Title: RNA helicase (CHLRE_17g727700v5) in Chlamydomonas reinhardtii

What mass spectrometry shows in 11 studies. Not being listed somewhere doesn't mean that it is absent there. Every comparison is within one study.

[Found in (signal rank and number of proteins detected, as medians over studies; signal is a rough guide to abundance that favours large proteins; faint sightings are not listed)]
cultured cells | rank 1100 of 2700 (9 studies, middle half 940 to 1300)

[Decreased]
Chlamydomonas reinhardtii CC-4349 cells grown photoautotrophically | very low CO2 (24 h) vs high CO2, in wild type | 2x (n=6)

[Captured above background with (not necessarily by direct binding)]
anti-HA pull-downs from Chlamydomonas reinhardtii cells | HA-tagged uS3 pull-down (chloramphenicol) vs wild-type untagged control pull-down | 20x (n=3)
anti-HA pull-downs of plastid ribosomes (uL5c-HA) from Chlamydomonas reinhardtii CC-1690 cells vs anti-HA pull-downs from Chlamydomonas reinhardtii CC-1690 cells without HA-tagged protein | uL5c-HA pull-down vs untagged control, both at 25 °C | 30x (n=3)
anti-HA pull-downs of plastid ribosomes (uL5c-HA) from Chlamydomonas reinhardtii CC-1690 cells vs anti-HA pull-downs from Chlamydomonas reinhardtii CC-1690 cells without HA-tagged protein | uL5c-HA pull-down vs untagged control, both after 15 min at 40 °C | 5.7x (n=3)
anti-HA pull-downs of plastid ribosomes (uL5c-HA) from Chlamydomonas reinhardtii CC-1690 cells vs anti-HA pull-downs from Chlamydomonas reinhardtii CC-1690 cells without HA-tagged protein | uL5c-HA pull-down vs untagged control, both after 180 min at 40 °C | 44x (n=3)